## NOP16 (Nucleolar protein 16), Gallus gallus

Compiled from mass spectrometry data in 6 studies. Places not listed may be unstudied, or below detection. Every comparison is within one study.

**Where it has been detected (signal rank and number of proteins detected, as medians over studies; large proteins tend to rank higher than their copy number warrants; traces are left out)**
chondrogenic micromass culture: #830 of 5900 (1 study)
midbrain: #1000 of 5800 (1 study)
DT40 cells: #2000 of 5100 (2 studies, 1200 to 2800)
brain: #4200 of 6300 (1 study)

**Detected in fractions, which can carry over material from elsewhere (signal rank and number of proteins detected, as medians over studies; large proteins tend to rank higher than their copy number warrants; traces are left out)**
DT40 cells, chromatin: #790 of 4200 (1 study)

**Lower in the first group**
day 15 vs day 1 of chondrogenic culture — chondrogenic micromass cultures from chicken embryonic limb bud chondroprogenitor cells — 2.3-fold (n=3)
day 6 vs day 1 of chondrogenic culture — chondrogenic micromass cultures from chicken embryonic limb bud chondroprogenitor cells — 5.6-fold (n=3)

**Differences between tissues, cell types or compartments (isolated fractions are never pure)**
migrasomes (collagen) vs cell body — Gallus gallus embryo cells — 3.1-fold lower (n=3)
migrasomes (trypsin) vs cell body — Gallus gallus embryo cells — 3-fold lower (n=2)